Apolipoprotein E (APOE), Sus scrofa [P18650]

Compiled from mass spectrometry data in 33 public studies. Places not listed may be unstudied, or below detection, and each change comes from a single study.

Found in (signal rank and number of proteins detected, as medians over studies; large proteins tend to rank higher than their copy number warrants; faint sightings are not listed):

* cerebrospinal fluid: no. 5 of 740 (1 study)
* blood serum: no. 87 of 320 (1 study)
* liver: no. 310 of 3700 (2 studies, 230 to 390)
* glomerulus: no. 200 of 1400 (1 study)
* breast: no. 290 of 2200 (1 study)
* caudate nucleus: no. 450 of 5100 (1 study)
* lung: no. 450 of 4600 (1 study)
* maxillary alveolar bone: no. 140 of 430 (1 study)
* mandibular alveolar bone: no. 160 of 400 (1 study)
* cerebral cortex: no. 560 of 4600 (1 study)
* right atrium: no. 730 of 5200 (1 study)
* lung upper lobe: no. 610 of 2900 (1 study)
* kidney: no. 660 of 3300 (1 study)
* granulosa cells: no. 720 of 3700 (2 studies, 300 to 1100)
* endometrium: no. 850 of 5100 (1 study)
* liver: no. 530 of 1500 (1 study)
* lung lower lobe: no. 850 of 3200 (1 study)
* adenohypophysis: no. 800 of 2600 (1 study)
* lung: no. 1100 of 4200 (2 studies, 870 to 1300)
* left ventricle: no. 1200 of 5000 (1 study)
* right ventricle: no. 1300 of 5000 (1 study)
* left atrium: no. 1300 of 5200 (1 study)
* proximal colon: no. 1100 of 3500 (1 study)
* distal colon: no. 1300 of 3200 (1 study)
* longissimus dorsi muscle: no. 1600 of 5100 (1 study)
* heart left ventricle: no. 1300 of 3500 (1 study)
* small intestine submucosa: no. 840 of 1300 (1 study)
* duodenum: no. 1400 of 3500 (1 study)
* stomach pylorus: no. 1400 of 3000 (1 study)
* vocal fold: no. 1100 of 1600 (1 study)
* skeletal muscle: no. 1500 of 2600 (2 studies, 1200 to 1800)
* pancreas: no. 2700 of 6000 (1 study)
* jejunum: no. 2100 of 3500 (1 study)
* anterior pituitary cells: no. 3100 of 6400 (1 study)
* ileum: no. 2200 of 3300 (1 study)
* cecum: no. 2400 of 3500 (1 study)

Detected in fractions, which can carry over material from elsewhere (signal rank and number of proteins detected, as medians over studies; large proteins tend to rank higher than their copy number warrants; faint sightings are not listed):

* milk, extracellular vesicles: no. 12 of 280 (1 study)
* blood plasma, depleted of abundant proteins: no. 39 of 1100 (1 study)
* blood serum, depleted of abundant proteins: no. 34 of 390 (1 study)
* liver, microsomes: no. 93 of 1600 (1 study)
* stomach, decellularized extracellular matrix: no. 170 of 660 (1 study)
* liver, microsomes: no. 310 of 1800 (1 study)

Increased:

* skeletal muscle of domestic pigs; DMD exon 52 deletion vs wild type, younger than 1 week: quantified only in DMD <1 week (n=4)
* skeletal muscle (tibialis cranialis) of 3.5-month-old pigs; Duchenne muscular dystrophy model (DMD exon 52 deletion) vs wild type: 1.8x (n=3)

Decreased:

* blood plasma of female Yorkshire pigs depleted of abundant proteins, 36 h into the experiment; abdominal sepsis with early APRV vs sham laparotomy: 2x (n=4)
* liver microsomes of Göttingen minipigs; postnatal day 1 vs adult: 1.8x (n=4)
* liver microsomes of Göttingen minipigs; gestational day 108 vs adult: 1.8x (n=4)

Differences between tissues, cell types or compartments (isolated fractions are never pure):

* heart tissue biopsies of pigs; right atrium vs right ventricle: 2.7x higher (n=3)